**GTPase IMAP family member 1 (GIMAP1) in Homo sapiens**

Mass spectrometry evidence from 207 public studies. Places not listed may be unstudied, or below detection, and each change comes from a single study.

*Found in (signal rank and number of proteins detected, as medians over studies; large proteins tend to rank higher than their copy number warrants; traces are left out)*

- CD3+ T cells  no. 260 of 3100 (1 study)
- conventional CD4+ T cells  no. 260 of 3000 (1 study)
- regulatory T cells  no. 330 of 3100 (1 study)
- memory T cells  no. 470 of 5500 (1 study)
- intermediate monocytes  no. 420 of 4100 (1 study)
- CD8+ T cells  no. 330 of 2400 (2 studies, 240 to 410)
- naive T cells  no. 490 of 5400 (1 study)
- umbilical cord blood  no. 320 of 2200 (1 study)
- PEER cells  no. 420 of 3400 (1 study)
- CD8+ T cell clones  no. 380 of 2800 (1 study)
- CD4+ CAR-T cells  no. 580 of 5100 (1 study)
- monocytes (Homo sapiens with Zika virus)  no. 440 of 2800 (1 study)
- CD4+ T cells  no. 630 of 5200 (4 studies, 380 to 1100)
- CD4+CCR6+ T cells  no. 620 of 5000 (1 study)
- CD8+ CAR-T cells  no. 780 of 6400 (1 study)
- monocytes  no. 660 of 2900 (4 studies, 420 to 1100)
- mobilized peripheral blood CD34+ cells  no. 1200 of 8300 (1 study)
- T cells  no. 930 of 4200 (6 studies, 240 to 2900)
- melanoma  no. 1100 of 6100 (2 studies, 1000 to 1300)
- bronchoalveolar lavage fluid  no. 1000 of 4600 (1 study)
- induced regulatory T cells  no. 890 of 3500 (1 study)
- thymus  no. 850 of 3100 (1 study)
- endothelial colony forming cells  no. 1400 of 8300 (1 study)
- pleura  no. 1200 of 5500 (1 study)
- intervertebral disc (Homo sapiens with Mycobacterium tuberculosis)  no. 600 of 1400 (1 study)
- iPSC-derived microglia  no. 1300 of 6500 (3 studies, 1200 to 2100)
- internal thoracic artery endothelial cells  no. 900 of 3000 (1 study)
- macrophages  no. 1000 of 3600 (2 studies, 960 to 1100)
- peripheral blood AML blasts  no. 1300 of 5500 (1 study)
- soleus muscle  no. 1400 of 5800 (1 study)
- endothelial cells  no. 1200 of 4300 (1 study)
- glomeruli  no. 1100 of 3400 (2 studies, 550 to 1700)
- spleen  no. 1100 of 3200 (1 study)
- iPSC-derived macrophages  no. 1400 of 5300 (3 studies, 1400 to 1600)
- brain microvascular endothelial cells  no. 1500 of 6500 (2 studies, 1200 to 1900)
- peripheral blood mononuclear cells  no. 1400 of 5200 (3 studies, 330 to 3200)
- vertebra bone marrow  no. 1400 of 5400 (1 study)
- dermal lymphatic endothelial cells  no. 1400 of 4600 (1 study)
- AML blasts  no. 1500 of 5800 (2 studies, 1300 to 1800)
- lung  no. 1400 of 4600 (6 studies, 1100 to 3100)
- CD34+ hematopoietic stem/progenitor cells  no. 1700 of 7000 (1 study)
- cardiac endothelial cells  no. 2000 of 8400 (1 study)
- kidney endothelial cells  no. 2000 of 8500 (1 study)
- skull  no. 1400 of 4200 (2 studies, 970 to 1900)
- activated CD4+ T cells  no. 1300 of 3400 (1 study)
- glomerulus  no. 1200 of 2900 (2 studies, 820 to 1600)
- peripheral blood leukemia cells  no. 1700 of 5600 (3 studies, 1500 to 2100)
- microglia  no. 1900 of 7200 (1 study)
- HUVEC  no. 1800 of 6300 (6 studies, 950 to 3800)
- gastric tumor tissue immune cells  no. 950 of 1600 (1 study)
- nasal mucosa  no. 1500 of 4000 (1 study)
- lung endothelial cells  no. 2200 of 8500 (1 study)
- aortic endothelial cells  no. 1900 of 6100 (2 studies, 1300 to 2400)
- iPSC-derived endothelial cells  no. 2000 of 6700 (1 study)
- blood outgrowth endothelial cells  no. 2300 of 8300 (1 study)
- umbilical vein endothelial cells  no. 1900 of 5600 (4 studies, 1100 to 2200)
- pelvis  no. 1900 of 5400 (1 study)
- liver endothelial cells  no. 2400 of 8400 (1 study)
- kidney  no. 1600 of 3700 (2 studies, 1300 to 1800)
- coronary artery endothelial cells  no. 1600 of 3900 (2 studies, 1300 to 2000)
- right ventricle myocardium  no. 1300 of 2600 (1 study)
- leukemic stem/progenitor cells  no. 2300 of 7800 (1 study)
- pelvis bone marrow  no. 1900 of 5500 (1 study)
- left ventricle  no. 2100 of 6200 (3 studies, 1800 to 2800)
- proximal colon  no. 1000 of 1600 (1 study)
- vertebra  no. 2000 of 5700 (1 study)
- terminal ileum  no. 1000 of 1500 (1 study)
- left ventricle myocardium  no. 1400 of 2700 (1 study)
- Burkitt lymphoma tumor  no. 1900 of 4900 (1 study)
- Jurkat cells  no. 2200 of 6500 (14 studies, middle half 1700 to 3300)
- meninges  no. 1500 of 3100 (1 study)
- circulating osteoprogenitor cells  no. 1400 of 2900 (1 study)
- brain endothelial cells  no. 2500 of 8500 (1 study)
- distal colon  no. 1100 of 1600 (1 study)
- T-ALL cells  no. 2400 of 7500 (1 study)
- breast  no. 1800 of 4200 (2 studies, 1600 to 2100)
- lung tumor  no. 2200 of 5700 (4 studies, 1800 to 3500)
- ileum  no. 1700 of 3500 (1 study)
- HSB-2 cells  no. 1700 of 3300 (1 study)
- bile duct  no. 2000 of 4600 (1 study)
- metastatic tumor  no. 1400 of 2100 (1 study)
- monocyte-derived macrophages  no. 2000 of 4300 (7 studies, 230 to 3500)
- jejunal mucosa  no. 2500 of 6400 (1 study)
- skull bone marrow  no. 2100 of 4300 (1 study)
- thoracic aorta  no. 2600 of 6800 (1 study)
- tonsil  no. 2300 of 5000 (1 study)
- muscle-tendon tissue  no. 1800 of 3000 (1 study)
- jejunal enterocytes  no. 2600 of 6200 (1 study)
- mature monocyte-derived dendritic cells  no. 2100 of 3800 (1 study)
- acute myeloid leukemia cells  no. 2200 of 4300 (1 study)
- olfactory mucosa  no. 2000 of 3300 (1 study)
- placenta barrier model  no. 2800 of 7000 (1 study)
- head and neck squamous cell carcinoma tumor  no. 3200 of 9200 (1 study)
- monocyte-derived mature dendritic cells  no. 2200 of 3900 (1 study)
- blood  no. 2100 of 3400 (1 study)
- skin mast cells  no. 1900 of 2900 (1 study)
- placental villi (Homo sapiens with Zika virus)  no. 2000 of 3200 (1 study)
- myocardium  no. 1900 of 2800 (1 study)
- mitral valve  no. 2000 of 3000 (1 study)
- colon mucosa  no. 2400 of 4600 (2 studies, 2400 to 2500)
- heart  no. 2300 of 4200 (1 study)
- mature monocyte-derived dendritic cells (Homo sapiens with human herpesvirus 2)  no. 2300 of 3800 (1 study)
- adipose tissue mast cells  no. 2000 of 3000 (1 study)
- monocyte-derived mature dendritic cells (Homo sapiens with Human alphaherpesvirus 2)  no. 2300 of 3900 (1 study)
- heart left ventricle  no. 3100 of 6800 (2 studies, 2400 to 3700)
- monocyte-derived mature dendritic cells (Homo sapiens with Human alphaherpesvirus 1)  no. 2300 of 3900 (1 study)
- placental villi  no. 2100 of 3200 (1 study)
- P12-ICHIKAWA cells  no. 2200 of 3300 (1 study)
- colon submucosa/wall  no. 2100 of 3000 (1 study)
- interventricular septum  no. 2800 of 5400 (1 study)
- right atrium  no. 2800 of 5200 (1 study)
- rectal cancer  no. 2400 of 4000 (1 study)
- kidney tubules  no. 2700 of 5000 (1 study)
- CD34+ bone marrow cells  no. 2500 of 4100 (1 study)
- adrenal gland  no. 2400 of 3600 (1 study)
- liver sinusoidal endothelial cells  no. 3300 of 6800 (1 study)
- synovial membrane  no. 3400 of 7000 (1 study)
- metastatic pancreatic ductal adenocarcinoma tumor  no. 3400 of 7000 (1 study)
- MOLT-4 cells  no. 3100 of 5600 (2 studies, 2200 to 3900)
- colon  no. 2800 of 4400 (3 studies, 2000 to 3600)
- mature monocyte-derived dendritic cells (Homo sapiens with human herpesvirus 1)  no. 2600 of 3800 (1 study)
- skin  no. 3000 of 5000 (2 studies, 2900 to 3000)
- CCRF-CEM cells  no. 2500 of 3600 (1 study)
- tumor  no. 3400 of 6200 (1 study)
- iPSC-derived cardioids  no. 2900 of 4600 (1 study)
- MV4-11 cells  no. 4000 of 8400 (2 studies, 3600 to 4400)
- kidney cortex  no. 3400 of 6200 (1 study)
- pancreatic stroma  no. 3300 of 5300 (1 study)
- SK-N-BE(2) cells  no. 3900 of 7600 (1 study)
- liver  no. 3200 of 4900 (10 studies, middle half 2800 to 3500)
- ovarian tumor  no. 4000 of 7700 (2 studies, 3700 to 4200)
- EA.hy926 cells  no. 4100 of 7900 (2 studies, 2600 to 5600)
- urinary bladder  no. 3100 of 4600 (1 study)
- oral squamous cell carcinoma  no. 3200 of 4600 (1 study)
- brain  no. 3800 of 6300 (1 study)
- colorectal tumor  no. 4800 of 10000 (1 study)
- liver metastasis  no. 4100 of 7000 (1 study)
- dermal microvascular endothelial cells  no. 4000 of 6500 (1 study)
- pancreatic tumor  no. 4500 of 8200 (2 studies, 3800 to 5100)
- pancreatic neuroendocrine neoplasm  no. 4200 of 7000 (1 study)
- KG-1a cells  no. 4000 of 6000 (1 study)
- kidney tubulointerstitium  no. 4300 of 6800 (1 study)
- KG-1 cells  no. 4200 of 6000 (1 study)
- exocrine pancreas  no. 4500 of 6700 (1 study)
- breast tumor  no. 4500 of 6700 (1 study)

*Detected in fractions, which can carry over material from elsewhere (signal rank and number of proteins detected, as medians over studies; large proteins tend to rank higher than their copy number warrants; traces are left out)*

- cerebral cortex, microvessels  no. 440 of 6100 (1 study)
- glomerulus, cellular fraction  no. 510 of 2300 (1 study)
- umbilical vein endothelial cells, mitochondria  no. 830 of 2900 (1 study)

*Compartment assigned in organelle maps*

- endoplasmic reticulum  THP-1 cells

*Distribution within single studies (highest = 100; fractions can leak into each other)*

- HBMEC/ciB cells crude membranes 100, HBMEC/ciB cells plasma membrane 73, hCMEC/D3 cells crude membranes 11, hCMEC/D3 cells plasma membrane 11
- Kupffer cells 100, liver sinusoidal endothelial cells 24
- PEER cells 100, BE-13 cells 92, TALL-104 cells 74, RPMI-8402 cells 61, down to HPB-ALL cells 6
- Jurkat cells 100, CAL-33 cells 22, SK-N-AS cells 3
- stromal vascular fraction 100, white adipose tissue 26
- Jurkat cells 100, K562 cells 1, HEK293 cells 1, MCF7 cells 1

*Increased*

- EBV infection (14 days) vs uninfected — primary B cells isolated from human peripheral blood and cultured — 1.4-fold (n=3)
- tazemetostat vs DMSO, wild-type HIV-1 infection — human CD4+ T cells infected in vitro with wild-type HIV-1 — 1.5-fold (n=6)
- TWS119 (7 µmol/L) vs DMSO — chronically stimulated human primary CD8+ T cells expanded in culture — 2.1-fold (n=3)
- day 60 vs day 5 of maturation, cTnC D65A mutant — human iPSC-derived cardiomyocytes — quantified only in D65A day 60 flat (n=3)
- iPSC-derived endothelial cells (day 21) vs undifferentiated iPSCs — human iPSC-derived endothelial cells vs human induced pluripotent stem cells — quantified only in iEC (n=3)
- lymphocyte-rich hepatocellular carcinoma vs adjacent normal tissue — formalin-fixed paraffin-embedded liver tissue from patients with hepatocellular carcinoma — 2.8-fold (n=13)
- M2c (M-CSF, then IL-10) vs M1 (GM-CSF, then LPS and IFN-γ) — primary human monocyte-derived macrophages differentiated in vitro from blood CD14+ monocytes — 2.4-fold (n=4)
- DOT1L inhibitor plus EZH2 inhibitor vs DMSO — human OCI-Ly8 diffuse large B cell lymphoma cells — 1.5-fold (n=4)
- pancreatic ductal adenocarcinoma vs normal — formalin-fixed paraffin-embedded pancreas tissue from people — 3.3-fold (n=9)
- leiomyosarcoma vs undifferentiated pleomorphic sarcoma — formalin-fixed paraffin-embedded soft tissue sarcoma tumours from patients — 1.8-fold (n=10)
- MVA infection (12 h) vs mock-infected (12 h) — PMA-differentiated human THP-1 macrophages — 1.3-fold (n=2)
- M1-like polarization (IFN-gamma + LPS) vs M0 macrophages — PMA-differentiated human THP-1 macrophages — 2.3-fold (n=3)
- DON vs untreated — human U1 promonocytic cells latently infected with HIV-1 — 1.5-fold (n=3)
- DON plus prostratin vs untreated — human U1 promonocytic cells latently infected with HIV-1 — 1.5-fold (n=3)
- DON vs untreated — human U937 promonocytic cells — 1.5-fold (n=3)
- DON plus prostratin vs untreated — human U937 promonocytic cells — 1.5-fold (n=3)

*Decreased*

- adrenocortical tumour vs normal adrenal tissue — adrenal gland tissue from children — 1.7-fold (n=32)
- primary colorectal carcinoma vs normal adjacent mucosa — colon tissue of patients with metastatic colorectal cancer — 3.1-fold (n=4)
- colorectal cancer tumor vs adjacent normal tissue — colon tissue from colorectal cancer patients — 1.5-fold (n=45)
- aortic valve stenosis vs mitral valve regurgitation — left ventricular myocardial tissue of human adults — 1.8-fold (n=17)
- lung tumor vs normal tumor-adjacent tissue — lung tissue of non-small cell lung cancer patients — 2.1-fold (n=25)
- M1 macrophages vs monocytes — monocyte-derived myeloid cells from healthy human blood donors vs monocytes from healthy human blood donors — 4.2-fold (n=3)
- M2 macrophages vs monocytes — monocyte-derived myeloid cells from healthy human blood donors vs monocytes from healthy human blood donors — 6.8-fold (n=3)
- M2a vs M1 polarization, both in 2D culture — human macrophages cultured on type I collagen — 3-fold (n=2)
- chronic vs acute stimulation at day 6 — in vitro stimulated primary human T cells — 3.8-fold (n=3)
- chronic vs acute stimulation at day 8 — in vitro stimulated primary human T cells — 7.9-fold (n=3)

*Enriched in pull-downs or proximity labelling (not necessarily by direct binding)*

- HA-NUDCD3 wild-type pull-down vs empty vector — anti-HA pull-downs from human MOLT4 cells transduced with empty vector or HA-tagged NUDCD3 — 2.5-fold (n=3)
- Rab3b-APEX2 pull-down vs NES-APEX2 pull-down — streptavidin pull-downs of biotinylated proteins from human umbilical vein endothelial cells (HUVEC) — 2.1-fold (n=3)

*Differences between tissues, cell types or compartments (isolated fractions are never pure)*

- immune-enriched vs tumor-enriched cellular neighborhood — archival FFPE triple-negative breast cancer tissue, laser-microdissected cellular neighborhoods — quantified only in immune-enriched (n=4)
- membrane/organelle fraction vs cytosol, resting cells — Homo sapiens CD4+ T cells — 2.9-fold higher (n=3)
- CD8+ T cells vs B cells — Homo sapiens — quantified only in CD8 T cells (n=4)
- isolated cerebral vessels vs bulk cortical tissue — cortical brain tissue of healthy adult humans — 59-fold higher (n=4)
- epithelium overlying fibroblastic foci vs IPF alveoli — laser-capture microdissected formalin-fixed lung tissue from humans — 3.1-fold lower (n=11)
- fibroblastic foci vs IPF alveoli — laser-capture microdissected formalin-fixed lung tissue from humans — 3-fold lower (n=12)
- HBMEC/ciB vs hCMEC/D3 plasma membrane — Homo sapiens plasma membrane — 6.2-fold higher (n=3)
- immortalized HCMEC/D3 cells vs primary HBMVEC — Homo sapiens — 11-fold lower (n=3)
- HUVECs vs iPSCs — Homo sapiens — quantified only in HUVEC (n=3)
- monocytes vs CD8+ T cells — Homo sapiens — 2.2-fold lower (n=4)
- RS4;11 B-ALL cells vs EBV B lymphoblastoid cells — Homo sapiens cell surface — quantified only in EBV B cells (n=3)
- whole adipose tissue vs stromal vascular fraction — Homo sapiens — 3.8-fold lower (n=7)